# Gallus gallus UBE2D2 – UBC core domain-containing protein [A0A8V0YFD9]

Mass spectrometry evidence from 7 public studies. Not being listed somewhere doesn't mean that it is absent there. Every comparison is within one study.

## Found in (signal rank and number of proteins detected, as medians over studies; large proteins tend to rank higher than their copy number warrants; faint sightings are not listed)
midbrain: no. 230 of 5800 (1 study)
chondrogenic micromass culture: no. 310 of 5900 (1 study)
brain: no. 540 of 6300 (1 study)
liver: no. 580 of 5300 (1 study)
DT40 cells: no. 830 of 5100 (2 studies, 550 to 1100)
bursa of Fabricius (Gallus gallus with Reticuloendotheliosis virus): no. 3600 of 5600 (1 study)

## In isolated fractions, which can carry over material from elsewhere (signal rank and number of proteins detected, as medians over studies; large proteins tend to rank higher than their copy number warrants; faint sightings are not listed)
DT40 cells, chromatin: no. 1300 of 5700 (1 study)